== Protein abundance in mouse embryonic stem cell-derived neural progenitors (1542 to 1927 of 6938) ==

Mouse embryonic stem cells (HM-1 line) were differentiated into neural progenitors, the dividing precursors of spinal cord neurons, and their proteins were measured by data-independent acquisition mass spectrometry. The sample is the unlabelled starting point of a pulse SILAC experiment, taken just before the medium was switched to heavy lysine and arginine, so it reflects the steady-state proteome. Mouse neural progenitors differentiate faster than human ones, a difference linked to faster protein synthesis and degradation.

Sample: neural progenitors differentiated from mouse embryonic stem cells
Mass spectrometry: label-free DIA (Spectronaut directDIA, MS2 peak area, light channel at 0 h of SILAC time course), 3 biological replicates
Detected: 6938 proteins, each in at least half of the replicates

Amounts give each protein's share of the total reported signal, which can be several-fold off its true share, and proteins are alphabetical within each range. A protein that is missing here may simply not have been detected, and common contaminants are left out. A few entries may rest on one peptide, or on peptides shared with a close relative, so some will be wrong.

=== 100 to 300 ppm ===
gene,protein_name
Acyp1,Acylphosphatase-1
Anxa6,Annexin A6
Aqr,RNA helicase aquarius
Arl6ip1,ADP-ribosylation factor-like protein 6-interacting protein 1
Arpc1a,Actin-related protein 2/3 complex subunit 1A
Arpc5,Actin-related protein 2/3 complex subunit 5
Atp2b1,Plasma membrane calcium-transporting ATPase 1
Cdk7,Cyclin-dependent kinase 7
Csnk1a1,Casein kinase I isoform alpha
Cul5,Cullin-5
Elac2,Zinc phosphodiesterase ELAC protein 2
Exosc6,Exosome complex component MTR3
Fkbp9,Peptidyl-prolyl cis-trans isomerase FKBP9
Gins4,DNA replication complex GINS protein SLD5
Gnpda1,Glucosamine-6-phosphate deaminase 1
Gtf2f2,General transcription factor IIF subunit 2
Idh3g,"Isocitrate dehydrogenase [NAD] subunit gamma 1, mitochondrial"
Ifitm3,Interferon-induced transmembrane protein 3
Imp3,U3 small nucleolar ribonucleoprotein protein IMP3
Lactb2,Endoribonuclease LACTB2
Mdc1,Mediator of DNA damage checkpoint protein 1
Mrfap1,MORF4 family-associated protein 1
Mrps23,Small ribosomal subunit protein mS23
Msi1,RNA-binding protein Musashi homolog 1
Mta3,Metastasis-associated protein MTA3
Myo1b,Unconventional myosin-Ib
Ndufb5,"NADH dehydrogenase [ubiquinone] 1 beta subcomplex subunit 5, mitochondrial"
Ndufv2,"NADH dehydrogenase [ubiquinone] flavoprotein 2, mitochondrial"
Nfyb,Nuclear transcription factor Y subunit beta
Nnt,"NAD(P) transhydrogenase, mitochondrial"
Nploc4,Nuclear protein localization protein 4 homolog
Nup214,Nuclear pore complex protein Nup214
Nup37,Nucleoporin Nup37
Ogt,UDP-N-acetylglucosamine--peptide N-acetylglucosaminyltransferase 110 kDa subunit
Pcbd1,Pterin-4-alpha-carbinolamine dehydratase
Pepd,Xaa-Pro dipeptidase
Pitrm1,"Presequence protease, mitochondrial"
Pola1,DNA polymerase alpha catalytic subunit
Pold3,DNA polymerase delta subunit 3
Polr1c,DNA-directed RNA polymerases I and III subunit RPAC1
Ppp2r1b,Serine/threonine-protein phosphatase 2A 65 kDa regulatory subunit A beta isoform
Prpsap1,Phosphoribosyl pyrophosphate synthase-associated protein 1
Rab1b,Ras-related protein Rab-1B
Rab34,Ras-related protein Rab-34
Rbpms,RNA-binding protein with multiple splicing
Rfc3,Replication factor C subunit 3
Smad2,Mothers against decapentaplegic homolog 2
Smndc1,Survival of motor neuron-related-splicing factor 30
Smyd5,Protein-lysine N-trimethyltransferase SMYD5
Spcs1,Signal peptidase complex subunit 1
Spta1,"Spectrin alpha chain, erythrocytic 1"
Supt4h1a/Supt4h1b,Transcription elongation factor SPT4-A
Tmed10,Transmembrane emp24 domain-containing protein 10
Tmed2,Transmembrane emp24 domain-containing protein 2
Ubqln1,Ubiquilin-1
Utp6,U3 small nucleolar RNA-associated protein 6 homolog
Vps4a,Vacuolar protein sorting-associated protein 4A
Wdr75,WD repeat-containing protein 75

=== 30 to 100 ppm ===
symbol,description
Abracl,Costars family protein ABRACL
Acot1,Acyl-coenzyme A thioesterase 1
Acsl4,Long-chain-fatty-acid--CoA ligase 4
Actr5,Actin-related protein 5
Acy1,Aminoacylase-1
Add3,Gamma-adducin
Afdn,Afadin
Ahctf1,Protein ELYS
Ahcyl2,Putative adenosylhomocysteinase 3
Aldh3a2,Aldehyde dehydrogenase family 3 member A2
Aldoc,Fructose-bisphosphate aldolase C
Ankle2,Ankyrin repeat and LEM domain-containing protein 2
Ap2s1,AP-2 complex subunit sigma
Ap3b1,AP-3 complex subunit beta-1
Apool,MICOS complex subunit Mic27
Arid3b,AT-rich interactive domain-containing protein 3B
Arpc5l,Actin-related protein 2/3 complex subunit 5-like protein
Asl,Argininosuccinate lyase
Atad1,Outer mitochondrial transmembrane helix translocase
Atad2,ATPase family AAA domain-containing protein 2
Atf1,Cyclic AMP-dependent transcription factor ATF-1
Atp1b3,Sodium/potassium-transporting ATPase subunit beta-3
Atp5mk,"ATP synthase F(0) complex subunit k, mitochondrial"
Bcas2,Pre-mRNA-splicing factor SPF27
Bcl2l13,Bcl-2-like protein 13
Bola2,BolA-like protein 2
Brk1,Protein BRICK1
Btf3,Transcription factor BTF3
Bud31,Protein BUD31 homolog
Cand2,Cullin-associated NEDD8-dissociated protein 2
Capn2,Calpain-2 catalytic subunit
Cbfb,Core-binding factor subunit beta
Ccdc25,Coiled-coil domain-containing protein 25
Ccdc6,Coiled-coil domain-containing protein 6
Ccdc88c,Protein Daple
Ccs,Copper chaperone for superoxide dismutase
Cdc27,Cell division cycle protein 27 homolog
Cdca8,Borealin
Cdk2ap1,Cyclin-dependent kinase 2-associated protein 1
Celf1,CUGBP Elav-like family member 1
Cfap20,Cilia- and flagella-associated protein 20
Chaf1a,Chromatin assembly factor 1 subunit A
Chaf1b,Chromatin assembly factor 1 subunit B
Champ1,Chromosome alignment-maintaining phosphoprotein 1
Cisd2,CDGSH iron-sulfur domain-containing protein 2
Ckap2,Cytoskeleton-associated protein 2
Clasp1,CLIP-associating protein 1
Coasy,Bifunctional coenzyme A synthase
Col18a1,Collagen alpha-1(XVIII) chain
Cope,Coatomer subunit epsilon
Cops5,COP9 signalosome complex subunit 5
Crk,Adapter molecule crk
Crnkl1,Crooked neck-like protein 1
Csnk1d,Casein kinase I isoform delta
Csnk2a2,Casein kinase II subunit alpha'
Csnk2b,Casein kinase II subunit beta
Cubn,Cubilin
Cuta,Protein CutA
Cyc1,"Cytochrome c1, heme protein, mitochondrial"
Dcaf5,DDB1- and CUL4-associated factor 5
Dcaf7,DDB1- and CUL4-associated factor 7
Ddx24,ATP-dependent RNA helicase DDX24
Ddx41,Probable ATP-dependent RNA helicase DDX41
Ddx49,Probable ATP-dependent RNA helicase DDX49
Ddx50,ATP-dependent RNA helicase DDX50
Ddx51,ATP-dependent RNA helicase DDX51
Ddx52,Probable ATP-dependent RNA helicase DDX52
Dhx29,ATP-dependent RNA helicase DHX29
Dhx30,ATP-dependent RNA helicase DHX30
Dhx36,ATP-dependent DNA/RNA helicase DHX36
Dlg1,Disks large homolog 1
Dlgap5,Disks large-associated protein 5
Dnaaf5,Dynein axonemal assembly factor 5
Dnajb11,DnaJ homolog subfamily B member 11
Dnm2,Dynamin-2
Dsp,Desmoplakin
Dynll1,"Dynein light chain 1, cytoplasmic"
Dynll2,"Dynein light chain 2, cytoplasmic"
Ebf2,Transcription factor COE2
Edc3,Enhancer of mRNA-decapping protein 3
Ehd1,EH domain-containing protein 1
Eif2b2,Translation initiation factor eIF2B subunit beta
Emc1,ER membrane protein complex subunit 1
Emc2,ER membrane protein complex subunit 2
Enah,Protein enabled homolog
Ensa,Alpha-endosulfine
Ephb4,Ephrin type-B receptor 4
Esf1,ESF1 homolog
Exoc4,Exocyst complex component 4
Exosc3,Exosome complex component RRP40
Exosc4,Exosome complex component RRP41
Exosc5,Exosome complex component RRP46
Exosc8,Exosome complex component RRP43
Exosc9,Exosome complex component RRP45
Fabp3,"Fatty acid-binding protein, heart"
Far1,Fatty acyl-CoA reductase 1
Fignl1,Fidgetin-like protein 1
Fip1l1,Pre-mRNA 3'-end-processing factor FIP1
Fis1,Mitochondrial fission 1 protein
Fkbp8,Peptidyl-prolyl cis-trans isomerase FKBP8
Frg1,Protein FRG1
Fto,Alpha-ketoglutarate-dependent dioxygenase FTO
Fzd7,Frizzled-7
Gabpa,GA-binding protein alpha chain
Gapvd1,GTPase-activating protein and VPS9 domain-containing protein 1
Gatad2b,Transcriptional repressor p66-beta
Gba1,Lysosomal acid glucosylceramidase
Gcsh,"Glycine cleavage system H protein, mitochondrial"
Gdi1,Rab GDP dissociation inhibitor alpha
Gga2,ADP-ribosylation factor-binding protein GGA2
Gigyf2,GRB10-interacting GYF protein 2
Glyr1,Cytokine-like nuclear factor N-PAC
Gnl1,Guanine nucleotide-binding protein-like 1
Gns,N-acetylglucosamine-6-sulfatase
Gpx1,Glutathione peroxidase 1
Gss,Glutathione synthetase
Gtf2e1,General transcription factor IIE subunit 1
Gtf2f1,General transcription factor IIF subunit 1
Gtpbp1,GTP-binding protein 1
Guk1,Guanylate kinase
Hadha,"Trifunctional enzyme subunit alpha, mitochondrial"
Hexb,Beta-hexosaminidase subunit beta
Hgs,Hepatocyte growth factor-regulated tyrosine kinase substrate
Hibadh,"3-hydroxyisobutyrate dehydrogenase, mitochondrial"
Hip1,Huntingtin-interacting protein 1
Hkdc1,Hexokinase HKDC1
Hmgn1,Non-histone chromosomal protein HMG-14
Hnrnpul1,Heterogeneous nuclear ribonucleoprotein U-like protein 1
Hs1bp3,HCLS1-binding protein 3
Hsbp1,Heat shock factor-binding protein 1
Hypk,Huntingtin-interacting protein K
Ints3,Integrator complex subunit 3
Ints4,Integrator complex subunit 4
Irf2bp2,Interferon regulatory factor 2-binding protein 2
Ivns1abp,Influenza virus NS1A-binding protein homolog
Kdm1a,Lysine-specific histone demethylase 1A
Kif15,Kinesin-like protein KIF15
Kifc1,Kinesin-like protein KIFC1
Kntc1,Kinetochore-associated protein 1
Lamtor4,Ragulator complex protein LAMTOR4
Letm1,Mitochondrial proton/calcium exchanger protein
Lpcat3,Lysophospholipid acyltransferase 5
Lrpap1,Alpha-2-macroglobulin receptor-associated protein
Mak16,Protein MAK16 homolog
Map2k4,Dual specificity mitogen-activated protein kinase kinase 4
Mapre3,Microtubule-associated protein RP/EB family member 3
Mcmbp,Mini-chromosome maintenance complex-binding protein
Meaf6,Chromatin modification-related protein MEAF6
Metap1,Methionine aminopeptidase 1
Mettl1,tRNA (guanine-N(7)-)-methyltransferase
Mien1,Migration and invasion enhancer 1
Mix23,Protein MIX23
Mob1b,MOB kinase activator 1B
Mpdu1,Mannose-P-dolichol utilization defect 1 protein
Mpst,3-mercaptopyruvate sulfurtransferase
Mri1,Methylthioribose-1-phosphate isomerase
Mrpl22,Large ribosomal subunit protein uL22m
Mrpl37,Large ribosomal subunit protein mL37
Mrpl4,Large ribosomal subunit protein uL4m
Mrps22,Small ribosomal subunit protein mS22
Mrps34,Small ribosomal subunit protein mS34
Mrps6,Small ribosomal subunit protein bS6m
Mthfd2,"Bifunctional methylenetetrahydrofolate dehydrogenase/cyclohydrolase, mitochondrial"
Mycbp,c-Myc-binding protein
Nadk2,"NAD kinase 2, mitochondrial"
Nans,N-acetylneuraminate-9-phosphate synthase
Ncbp3,Nuclear cap-binding protein subunit 3
Ncstn,Nicastrin
Ndufa13,NADH dehydrogenase [ubiquinone] 1 alpha subcomplex subunit 13
Ndufs4,"NADH dehydrogenase [ubiquinone] iron-sulfur protein 4, mitochondrial"
Ndufv3,"NADH dehydrogenase [ubiquinone] flavoprotein 3, mitochondrial"
Nes,Nestin
Nkx6-1,Homeobox protein Nkx-6.1
Nmd3,60S ribosomal export protein NMD3
Nol10,Nucleolar protein 10
Nol9,Polynucleotide 5'-hydroxyl-kinase NOL9
Nop14,Nucleolar protein 14
Nosip,Nitric oxide synthase-interacting protein
Nrdc,Nardilysin
Nudcd3,NudC domain-containing protein 3
Nudt10/Nudt11,Diphosphoinositol polyphosphate phosphohydrolase 3-alpha
Nup210,Nuclear pore membrane glycoprotein 210
Nup88,Nuclear pore complex protein Nup88
Nxn,Nucleoredoxin
Nxt1,NTF2-related export protein 1
Oard1,ADP-ribose glycohydrolase OARD1
Osgep,tRNA N6-adenosine threonylcarbamoyltransferase
Pacsin2,Protein kinase C and casein kinase substrate in neurons protein 2
Paf1,RNA polymerase II-associated factor 1 homolog
Paip1,Polyadenylate-binding protein-interacting protein 1
Paip2,Polyadenylate-binding protein-interacting protein 2
Palld,Palladin
Pam16,Mitochondrial import inner membrane translocase subunit TIM16
Parn,Poly(A)-specific ribonuclease PARN
Pbrm1,Protein polybromo-1
Pck2,"Phosphoenolpyruvate carboxykinase [GTP], mitochondrial"
Pdcl3,Phosducin-like protein 3
Pex14,Peroxisomal membrane protein PEX14
Pex19,Peroxisomal biogenesis factor 19
Pfkm,"ATP-dependent 6-phosphofructokinase, muscle type"
Pgm3,Phosphoacetylglucosamine mutase
Phax,Phosphorylated adapter RNA export protein
Pin4,Peptidyl-prolyl cis-trans isomerase NIMA-interacting 4
Plin2,Perilipin-2
Plin3,Perilipin-3
Plk1,Serine/threonine-protein kinase PLK1
Plod3,Multifunctional procollagen lysine hydroxylase and glycosyltransferase LH3
Pls3,Plastin-3
Pnpt1,"Polyribonucleotide nucleotidyltransferase 1, mitochondrial"
Pogz,Pogo transposable element with ZNF domain
Poldip2,Polymerase delta-interacting protein 2
Pole3,DNA polymerase epsilon subunit 3
Polr2d,DNA-directed RNA polymerase II subunit RPB4
Por,NADPH--cytochrome P450 reductase
Ppan,Suppressor of SWI4 1 homolog
Ppif,"Peptidyl-prolyl cis-trans isomerase F, mitochondrial"
Ppp1r12a,Protein phosphatase 1 regulatory subunit 12A
Ppp4r3a,Serine/threonine-protein phosphatase 4 regulatory subunit 3A
Ppp4r3b,Serine/threonine-protein phosphatase 4 regulatory subunit 3B
Ppp5c,Serine/threonine-protein phosphatase 5
Ppp6r3,Serine/threonine-protein phosphatase 6 regulatory subunit 3
Prkaca,cAMP-dependent protein kinase catalytic subunit alpha
Prkar1a,cAMP-dependent protein kinase type I-alpha regulatory subunit
Prkar2a,cAMP-dependent protein kinase type II-alpha regulatory subunit
Psmd4,26S proteasome non-ATPase regulatory subunit 4
Psme2,Proteasome activator complex subunit 2
Psme4,Proteasome activator complex subunit 4
Psmf1,Proteasome inhibitor PI31 subunit
Psmg2,Proteasome assembly chaperone 2
Psrc1,Proline/serine-rich coiled-coil protein 1
Ptgr3,Prostaglandin reductase-3
Ptpa,Serine/threonine-protein phosphatase 2A activator
Pum1,Pumilio homolog 1
Purb,Transcriptional regulator protein Pur-beta
Pus10,tRNA pseudouridine synthase Pus10
Rab35,Ras-related protein Rab-35
Rad50,DNA repair protein RAD50
Ralb,Ras-related protein Ral-B
Rbm26,RNA-binding protein 26
Rbm34,RNA-binding protein 34
Rbm4b,RNA-binding protein 4B
Rbp1,Retinol-binding protein 1
Rdh11,Retinol dehydrogenase 11
Renbp,N-acylglucosamine 2-epimerase
Rfc1,Replication factor C subunit 1
Rheb,GTP-binding protein Rheb
Rif1,Telomere-associated protein RIF1
Rnaseh2a,Ribonuclease H2 subunit A
Rnf2,E3 ubiquitin-protein ligase RING2
Rnh1,Ribonuclease inhibitor
Rnps1,RNA-binding protein with serine-rich domain 1
RO60,RNA-binding protein Ro60
Rpa3,Replication protein A 14 kDa subunit
Rpp30,Ribonuclease P protein subunit p30
Rps19bp1,Active regulator of SIRT1
Rsu1,Ras suppressor protein 1
RtcA,RNA 3'-terminal phosphate cyclase
Sar1a,Small COPII coat GTPase SAR1A
Scfd1,Sec1 family domain-containing protein 1
Scpep1,Retinoid-inducible serine carboxypeptidase
Sdad1,Protein SDA1 homolog
Sec22b,Vesicle-trafficking protein SEC22b
Sec23b,Protein transport protein Sec23B
Sec23ip,SEC23-interacting protein
Seh1l,Nucleoporin SEH1
Serf2,Small EDRK-rich factor 2
Sf3b5,Splicing factor 3B subunit 5
Sltm,SAFB-like transcription modulator
Slx9,Ribosome biogenesis protein SLX9 homolog
Smarcb1,SWI/SNF-related matrix-associated actin-dependent regulator of chromatin subfamily B member 1
Snap23,Synaptosomal-associated protein 23
Sox2,Transcription factor SOX-2
Sox3,Transcription factor SOX-3
Spcs2,Signal peptidase complex subunit 2
Spcs3,Signal peptidase complex subunit 3
Ssbp3,Single-stranded DNA-binding protein 3
Ssr3,Translocon-associated protein subunit gamma
Ssr4,Translocon-associated protein subunit delta
Stt3b,Dolichyl-diphosphooligosaccharide--protein glycosyltransferase subunit STT3B
Surf6,Surfeit locus protein 6
Swap70,Switch-associated protein 70
Sympk,Symplekin
Tacc3,Transforming acidic coiled-coil-containing protein 3
Tcf25,Ribosome quality control complex subunit TCF25
Tex10,Testis-expressed protein 10
Tfam,"Transcription factor A, mitochondrial"
Thoc1,THO complex subunit 1
Thoc2,THO complex subunit 2
Tial1,Nucleolysin TIAR
Tmed9,Transmembrane emp24 domain-containing protein 9
Tmem109,Voltage-gated monoatomic cation channel TMEM109
Tomm22,Mitochondrial import receptor subunit TOM22 homolog
Trim71,E3 ubiquitin-protein ligase TRIM71
Trip13,Pachytene checkpoint protein 2 homolog
Trmt1,tRNA (guanine(26)-N(2))-dimethyltransferase
Trmt2a,tRNA (uracil-5-)-methyltransferase homolog A
Trmt61a,tRNA (adenine(58)-N(1))-methyltransferase catalytic subunit TRMT61A
Tsg101,Tumor susceptibility gene 101 protein
Tspan3,Tetraspanin-3
Ttc1,Tetratricopeptide repeat protein 1
Tubal3,Tubulin alpha chain-like 3
Twf1,Twinfilin-1
Tyms,Thymidylate synthase
Uba3,NEDD8-activating enzyme E1 catalytic subunit
Uba6,Ubiquitin-like modifier-activating enzyme 6
Ube2e3,Ubiquitin-conjugating enzyme E2 E3
Ubl5,Ubiquitin-like protein 5
Ubxn7,UBX domain-containing protein 7
Ugdh,UDP-glucose 6-dehydrogenase
Uggt1,UDP-glucose:glycoprotein glucosyltransferase 1
Upp1,Uridine phosphorylase 1
Utp15,U3 small nucleolar RNA-associated protein 15 homolog
Utp25,U3 small nucleolar RNA-associated protein 25 homolog
Uxs1,UDP-glucuronic acid decarboxylase 1
Vac14,Protein VAC14 homolog
Vps36,Vacuolar protein-sorting-associated protein 36
Wdr46,WD repeat-containing protein 46
Xab2,Pre-mRNA-splicing factor SYF1
Xpo4,Exportin-4
Xpot,Exportin-T
Xrn1,5'-3' exoribonuclease 1
Ythdf2,YTH domain-containing family protein 2
Zc3h11a,Zinc finger CCCH domain-containing protein 11A
Zc3hc1,Zinc finger C3HC-type protein 1
Zcchc3,Zinc finger CCHC domain-containing protein 3
Zcchc8,Zinc finger CCHC domain-containing protein 8
Zpr1,Zinc finger protein ZPR1
Zyx,Zyxin